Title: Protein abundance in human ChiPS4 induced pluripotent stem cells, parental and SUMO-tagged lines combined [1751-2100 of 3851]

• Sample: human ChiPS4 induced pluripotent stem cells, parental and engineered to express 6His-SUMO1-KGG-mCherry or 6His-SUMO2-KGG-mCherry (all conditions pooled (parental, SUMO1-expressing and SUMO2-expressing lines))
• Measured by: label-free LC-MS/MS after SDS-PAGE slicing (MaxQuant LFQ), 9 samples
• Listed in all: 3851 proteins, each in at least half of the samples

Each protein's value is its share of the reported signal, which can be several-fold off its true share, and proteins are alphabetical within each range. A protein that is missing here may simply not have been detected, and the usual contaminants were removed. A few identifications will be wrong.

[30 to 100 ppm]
gene_name	description
AACS	Acetoacetyl-CoA synthetase
AARSD1	Alanyl-tRNA editing protein Aarsd1
ABCF2	ATP-binding cassette sub-family F member 2
ADNP	Activity-dependent neuroprotector homeobox protein
AGFG1	Arf-GAP domain and FG repeat-containing protein 1
AGO2	Protein argonaute-2
AGRN	Agrin
AHCTF1	Protein ELYS
AIDA	Axin interactor, dorsalization-associated protein
AKAP1	A-kinase anchor protein 1, mitochondrial
AKR7A2	Aflatoxin B1 aldehyde reductase member 2
ANLN	Anillin
AP1G1	AP-1 complex subunit gamma-1
AP1M2	AP-1 complex subunit mu-2
AP1S1	AP-1 complex subunit sigma-1A
APP	Amyloid-beta precursor protein
ARF5	ADP-ribosylation factor 5
ARFIP1	Arfaptin-1
ARHGEF2	Rho guanine nucleotide exchange factor 2
ARMC1	Armadillo repeat-containing protein 1
ARMC6	Armadillo repeat-containing protein 6
ASF1B	Histone chaperone ASF1B
ATP1B1	Sodium/potassium-transporting ATPase subunit beta-1
BMS1	Ribosome biogenesis protein BMS1 homolog
BPHL	Serine hydrolase BPHL
BPNT1	3'(2'),5'-bisphosphate nucleotidase 1
C11orf54	Ester hydrolase C11orf54
CAB39	Calcium-binding protein 39
CAV1	Caveolin-1
CBL	E3 ubiquitin-protein ligase CBL
CDCA8	Borealin
CDK2	Cyclin-dependent kinase 2
CDKN2AIPNL	CDKN2AIP N-terminal-like protein
CELF1	CUGBP Elav-like family member 1
CENPF	Centromere protein F
CFAP298	Cilia- and flagella-associated protein 298
CHERP	Calcium homeostasis endoplasmic reticulum protein
CHMP2B	Charged multivesicular body protein 2b
CLASP1	CLIP-associating protein 1
CLPTM1	Putative lipid scramblase CLPTM1
CNP	2',3'-cyclic-nucleotide 3'-phosphodiesterase
CNPY3	Protein canopy homolog 3
COA3	Cytochrome c oxidase assembly factor 3 homolog, mitochondrial
COL1A1	Collagen alpha-1(I) chain
COPS7A	COP9 signalosome complex subunit 7a
CPNE3	Copine-3
CPOX	Oxygen-dependent coproporphyrinogen-III oxidase, mitochondrial
CPSF2	Cleavage and polyadenylation specificity factor subunit 2
CPSF7	Cleavage and polyadenylation specificity factor subunit 7
CSTF1	Cleavage stimulation factor subunit 1
CSTF2	Cleavage stimulation factor subunit 2
CSTF2T	Cleavage stimulation factor subunit 2 tau variant
CTH	Cystathionine gamma-lyase
CTNNBL1	Beta-catenin-like protein 1
CUL2	Cullin-2
CUL4B	Cullin-4B
CWC27	Spliceosome-associated protein CWC27 homolog
CYB5R2	NADH-cytochrome b5 reductase 2
CYP51A1	Lanosterol 14-alpha demethylase
DAP3	Small ribosomal subunit protein mS29
DDX20	Probable ATP-dependent RNA helicase DDX20
DDX50	ATP-dependent RNA helicase DDX50
DDX52	Probable ATP-dependent RNA helicase DDX52
DDX56	Probable ATP-dependent RNA helicase DDX56
DECR1	2,4-dienoyl-CoA reductase [(3E)-enoyl-CoA-producing], mitochondrial
DERL1	Derlin-1
DHCR24	Delta(24)-sterol reductase
DHX37	Probable ATP-dependent RNA helicase DHX37
DNAJB1	DnaJ homolog subfamily B member 1
DNAJC11	DnaJ homolog subfamily C member 11
DNAJC2	DnaJ homolog subfamily C member 2
DNTTIP2	Deoxynucleotidyltransferase terminal-interacting protein 2
DOCK7	Dedicator of cytokinesis protein 7
DPH5	Diphthine methyl ester synthase
DYNLL1	Dynein light chain 1, cytoplasmic
EBNA1BP2	Probable rRNA-processing protein EBP2
EBP	3-beta-hydroxysteroid-Delta(8),Delta(7)-isomerase
EIF2B4	Translation initiation factor eIF2B subunit delta
EMC7	Endoplasmic reticulum membrane protein complex subunit 7
ERO1A	ERO1-like protein alpha
ESRP1	Epithelial splicing regulatory protein 1
EXOSC10	Exosome complex component 10
EXOSC2	Exosome complex component RRP4
EXOSC6	Exosome complex component MTR3
FADD	FAS-associated death domain protein
FADS2	Acyl-CoA 6-desaturase
FAF2	FAS-associated factor 2
FAM98A	Protein FAM98A
FANCD2	Fanconi anemia group D2 protein
FIP1L1	Pre-mRNA 3'-end-processing factor FIP1
FKBP10	Peptidyl-prolyl cis-trans isomerase FKBP10
FKBP11	Peptidyl-prolyl cis-trans isomerase FKBP11
FKBP5	Peptidyl-prolyl cis-trans isomerase FKBP5
FLOT2	Flotillin-2
GADD45GIP1	Large ribosomal subunit protein mL64
GALNT2	Polypeptide N-acetylgalactosaminyltransferase 2
GAPVD1	GTPase-activating protein and VPS9 domain-containing protein 1
GEMIN4	Gem-associated protein 4
GEMIN7	Gem-associated protein 7
GET4	Golgi to ER traffic protein 4 homolog
GGH	Gamma-glutamyl hydrolase
GIT1	ARF GTPase-activating protein GIT1
GNG12	Guanine nucleotide-binding protein G(I)/G(S)/G(O) subunit gamma-12
GNL2	Nucleolar GTP-binding protein 2
GOLM1	Golgi membrane protein 1
GOLPH3	Golgi phosphoprotein 3
GORASP2	Golgi reassembly-stacking protein 2
GSN	Gelsolin
GSTZ1	Maleylacetoacetate isomerase
GTF3C3	General transcription factor 3C polypeptide 3
GTF3C5	General transcription factor 3C polypeptide 5
H1-0	Histone H1.0
H3BN98	40S ribosomal protein S15a
HDAC2	Histone deacetylase 2
HDHD5	Haloacid dehalogenase-like hydrolase domain-containing 5
HECTD1	E3 ubiquitin-protein ligase HECTD1
HINT2	Adenosine 5'-monophosphoramidase HINT2
HMBS	Porphobilinogen deaminase
HMGN1	Non-histone chromosomal protein HMG-14
HMGN2	Non-histone chromosomal protein HMG-17
HSPA14	Heat shock 70 kDa protein 14
HSPG2	Basement membrane-specific heparan sulfate proteoglycan core protein
IFITM3/IFITM2	Interferon-induced transmembrane protein 3
IMP4	U3 small nucleolar ribonucleoprotein protein IMP4
IPO11	Importin-11
IRGQ	Immunity-related GTPase family Q protein
ISCA2	Iron-sulfur cluster assembly 2 homolog, mitochondrial
ITGA6	Integrin alpha-6
ITGAV	Integrin alpha-V
IVD	Isovaleryl-CoA dehydrogenase, mitochondrial
KIF2A	Kinesin-like protein KIF2A
KLC1	Kinesin light chain 1
KNOP1	Lysine-rich nucleolar protein 1
LAMB2	Laminin subunit beta-2
LARP4	La-related protein 4
LARS2	Leucine--tRNA ligase, mitochondrial
LGALS3	Galectin-3
LGMN	Legumain
LPP	Lipoma-preferred partner
LRRFIP1	Leucine-rich repeat flightless-interacting protein 1
LSM14B	Protein LSM14 homolog B
LUC7L2/FMC1	Putative RNA-binding protein Luc7-like 2
MACROH2A1	Core histone macro-H2A.1
MAD2L2	Mitotic spindle assembly checkpoint protein MAD2B
MAGT1	Dolichyl-diphosphooligosaccharide--protein glycosyltransferase subunit MAGT1
MAP2K1	Dual specificity mitogen-activated protein kinase kinase 1
MBD3	Methyl-CpG-binding domain protein 3
MFGE8	Lactadherin
MGME1	Mitochondrial genome maintenance exonuclease 1
MORF4L1	Mortality factor 4-like protein 1
MORF4L2	Mortality factor 4-like protein 2
MPG	DNA-3-methyladenine glycosylase
MPHOSPH10	U3 small nucleolar ribonucleoprotein protein MPP10
MRE11	Double-strand break repair protein MRE11
MRPL16	Large ribosomal subunit protein uL16m
MRPL20	Large ribosomal subunit protein bL20m
MRPL22	Large ribosomal subunit protein uL22m
MRPL24	Large ribosomal subunit protein uL24m
MRPL37	Large ribosomal subunit protein mL37
MRPL4	Large ribosomal subunit protein uL4m
MRPL47	Large ribosomal subunit protein uL29m
MRPL9	Large ribosomal subunit protein bL9m
MRPS10	Small ribosomal subunit protein uS10m
MRPS2	Small ribosomal subunit protein uS2m
MRPS22	Small ribosomal subunit protein mS22
MRPS25	Small ribosomal subunit protein mS25
MRPS27	Small ribosomal subunit protein mS27
MRPS6	Small ribosomal subunit protein bS6m
MTA2	Metastasis-associated protein MTA2
MTCH1	Mitochondrial carrier homolog 1
MYH14	Myosin-14
MYO1E	Unconventional myosin-Ie
MYO5A	Unconventional myosin-Va
NAA25	N-alpha-acetyltransferase 25, NatB auxiliary subunit
NCAPH	Condensin complex subunit 2
NCBP2	Nuclear cap-binding protein subunit 2
NCKAP1	Nck-associated protein 1
NCSTN	Nicastrin
NDUFA10	NADH dehydrogenase [ubiquinone] 1 alpha subcomplex subunit 10, mitochondrial
NDUFA2	NADH dehydrogenase [ubiquinone] 1 alpha subcomplex subunit 2
NDUFB3	NADH dehydrogenase [ubiquinone] 1 beta subcomplex subunit 3
NDUFC2/NDUFC2-KCTD14	NADH dehydrogenase [ubiquinone] 1 subunit C2
NFU1	NFU1 iron-sulfur cluster scaffold homolog, mitochondrial
NIBAN2	Protein Niban 2
NIP7	60S ribosome subunit biogenesis protein NIP7 homolog
NLE1	Notchless protein homolog 1
NOB1	RNA-binding protein NOB1
NOL11	Nucleolar protein 11
NOL9	Polynucleotide 5'-hydroxyl-kinase NOL9
NOP53	Ribosome biogenesis protein NOP53
NT5C	5'(3')-deoxyribonucleotidase, cytosolic type
NT5DC1	5'-nucleotidase domain-containing protein 1
NUFIP2	FMR1-interacting protein NUFIP2
NUP188	Nucleoporin NUP188
NUP210	Nuclear pore membrane glycoprotein 210
NUP54	Nucleoporin p54
NUP62	Nuclear pore glycoprotein p62
NUP88	Nuclear pore complex protein Nup88
OARD1	ADP-ribose glycohydrolase OARD1
OCLN	Occludin
ORC2	Origin recognition complex subunit 2
ORMDL2	ORM1-like protein 2
OSBP	Oxysterol-binding protein 1
OXSR1	Serine/threonine-protein kinase OSR1
P3H1	Prolyl 3-hydroxylase 1
P4HA1	Prolyl 4-hydroxylase subunit alpha-1
PACSIN3	Protein kinase C and casein kinase substrate in neurons protein 3
PAF1	RNA polymerase II-associated factor 1 homolog
PCYOX1	Prenylcysteine oxidase 1
PDCD5	Programmed cell death protein 5
PDCL3	Phosducin-like protein 3
PDZD11	PDZ domain-containing protein 11
PFDN1	Prefoldin subunit 1
PGM3	Phosphoacetylglucosamine mutase
PIK3C2A	Phosphatidylinositol 4-phosphate 3-kinase C2 domain-containing subunit alpha
PLAAT3	Phospholipase A and acyltransferase 3
PLCG1	1-phosphatidylinositol 4,5-bisphosphate phosphodiesterase gamma-1
PLRG1	Pleiotropic regulator 1
POGZ	Pogo transposable element with ZNF domain
POLE3	DNA polymerase epsilon subunit 3
POLR1A	DNA-directed RNA polymerase I subunit RPA1
POLR1C	DNA-directed RNA polymerases I and III subunit RPAC1
POLR2G	DNA-directed RNA polymerase II subunit RPB7
POMP	Proteasome maturation protein
PPIL3	Peptidyl-prolyl cis-trans isomerase-like 3
PPME1	Protein phosphatase methylesterase 1
PPP1R7	Protein phosphatase 1 regulatory subunit 7
PPP2R5E	Serine/threonine-protein phosphatase 2A 56 kDa regulatory subunit epsilon isoform
PPP4R3A	Serine/threonine-protein phosphatase 4 regulatory subunit 3A
PRIM2	DNA primase large subunit
PRKAR2A	cAMP-dependent protein kinase type II-alpha regulatory subunit
PRKCI	Protein kinase C iota type
PRKRA	Interferon-inducible double-stranded RNA-dependent protein kinase activator A
PRPF3	U4/U6 small nuclear ribonucleoprotein Prp3
PRPF4	U4/U6 small nuclear ribonucleoprotein Prp4
PRRC1	Protein PRRC1
PRRC2A	Protein PRRC2A
PSMD9	26S proteasome non-ATPase regulatory subunit 9
PSMG4	Proteasome assembly chaperone 4
PTPN23	Tyrosine-protein phosphatase non-receptor type 23
PUM3	Pumilio homolog 3
PXN	Paxillin
QKI	KH domain-containing RNA-binding protein QKI
RAB38	Ras-related protein Rab-38
RAB3D	Ras-related protein Rab-3D
RAB3GAP2	Rab3 GTPase-activating protein non-catalytic subunit
RAB9A	Ras-related protein Rab-9A
RABGGTB	Geranylgeranyl transferase type-2 subunit beta
RBBP7	Histone-binding protein RBBP7
RBM12B	RNA-binding protein 12B
RBM15	RNA-binding protein 15
RBM17	Splicing factor 45
RCN2	Reticulocalbin-2
RECQL	ATP-dependent DNA helicase Q1
RFC2	Replication factor C subunit 2
RHOG	Rho-related GTP-binding protein RhoG
RNASEH2A	Ribonuclease H2 subunit A
RNMT	mRNA cap guanine-N(7) methyltransferase
RPL22L1	Ribosomal protein eL22-like
RPS6KA1	Ribosomal protein S6 kinase alpha-1
RRP15	RRP15-like protein
RRP7A/RRP7BP	Ribosomal RNA-processing protein 7 homolog A
SAMHD1	Deoxynucleoside triphosphate triphosphohydrolase SAMHD1
SARS2	Serine--tRNA ligase, mitochondrial
SBDS	Ribosome maturation protein SBDS
SCAMP1	Secretory carrier-associated membrane protein 1
SCD	Stearoyl-CoA desaturase
SCRIB	Protein scribble homolog
SEC13	Protein SEC13 homolog
SEC23IP	SEC23-interacting protein
SEC24A	Protein transport protein Sec24A
SEC61G	Protein transport protein Sec61 subunit gamma
SELENOF	Selenoprotein F
SEMA6A	Semaphorin-6A
SEPTIN10	Septin-10
SERPINB6	Serpin B6
SF3A2	Splicing factor 3A subunit 2
SH3GL1	Endophilin-A2
SHPK	Sedoheptulokinase
SIN3A	Paired amphipathic helix protein Sin3a
SLC4A7	Sodium bicarbonate cotransporter 3
SLC7A3	Cationic amino acid transporter 3
SLX9	Ribosome biogenesis protein SLX9 homolog
SMARCD1	SWI/SNF-related matrix-associated actin-dependent regulator of chromatin subfamily D member 1
SMARCE1	SWI/SNF-related matrix-associated actin-dependent regulator of chromatin subfamily E member 1
SMPD4	Sphingomyelin phosphodiesterase 4
SNAP23	Synaptosomal-associated protein 23
SNRNP40	U5 small nuclear ribonucleoprotein 40 kDa protein
SNX6	Sorting nexin-6
SORD	Sorbitol dehydrogenase
SORL1	Sortilin-related receptor
SPAG9	C-Jun-amino-terminal kinase-interacting protein 4
SPATS2L	SPATS2-like protein
SPIN1	Spindlin-1
SPTLC1	Serine palmitoyltransferase 1
SRSF5	Serine/arginine-rich splicing factor 5
STAG2	Cohesin subunit SA-2
STT3B	Dolichyl-diphosphooligosaccharide--protein glycosyltransferase subunit STT3B
SUMF2	Inactive C-alpha-formylglycine-generating enzyme 2
SURF4	Surfeit locus protein 4
SYPL1	Synaptophysin-like protein 1
TACC3	Transforming acidic coiled-coil-containing protein 3
TDRP	Testis development-related protein
THOC2	THO complex subunit 2
THOC6	THO complex subunit 6
THOP1	Thimet oligopeptidase
TIGAR	Fructose-2,6-bisphosphatase TIGAR
TIMM17B	Mitochondrial import inner membrane translocase subunit Tim17-B
TIMM8A	Mitochondrial import inner membrane translocase subunit Tim8 A
TIMM8B	Mitochondrial import inner membrane translocase subunit Tim8 B
TIMMDC1	Complex I assembly factor TIMMDC1, mitochondrial
TMA16	Translation machinery-associated protein 16
TMEM126A	Transmembrane protein 126A
TMEM41B	Transmembrane protein 41B
TP53BP1	TP53-binding protein 1
TRA2A	Transformer-2 protein homolog alpha
TRIP10	Cdc42-interacting protein 4
TRMT61A	tRNA (adenine(58)-N(1))-methyltransferase catalytic subunit TRMT61A
TTC1	Tetratricopeptide repeat protein 1
TWF1	Twinfilin-1
TXLNA	Alpha-taxilin
UBA3	NEDD8-activating enzyme E1 catalytic subunit
UBE3A	Ubiquitin-protein ligase E3A
UBE4B	Ubiquitin conjugation factor E4 B
UBLCP1	Ubiquitin-like domain-containing CTD phosphatase 1
UBQLN1	Ubiquilin-1
UBQLN2	Ubiquilin-2
UBR5	E3 ubiquitin-protein ligase UBR5
UBXN7	UBX domain-containing protein 7
UFD1	Ubiquitin recognition factor in ER-associated degradation protein 1
UFM1	Ubiquitin-fold modifier 1
UNG	Uracil-DNA glycosylase
UROD	Uroporphyrinogen decarboxylase
USP11	Ubiquitin carboxyl-terminal hydrolase 11
USP28	Ubiquitin carboxyl-terminal hydrolase 28
USP48	Ubiquitin carboxyl-terminal hydrolase 48
UTP15	U3 small nucleolar RNA-associated protein 15 homolog
UTP18	U3 small nucleolar RNA-associated protein 18 homolog
VAT1L	Synaptic vesicle membrane protein VAT-1 homolog-like
VPS4B	Vacuolar protein sorting-associated protein 4B
VRK1	Serine/threonine-protein kinase VRK1
WBP11	WW domain-binding protein 11
WDR3	WD repeat-containing protein 3
WDR43	WD repeat-containing protein 43
XPNPEP1	Xaa-Pro aminopeptidase 1
YES1	Tyrosine-protein kinase Yes
ZC3H18	Zinc finger CCCH domain-containing protein 18
ZFR	Zinc finger RNA-binding protein
ZNF207	BUB3-interacting and GLEBS motif-containing protein ZNF207
ZNF326	DBIRD complex subunit ZNF326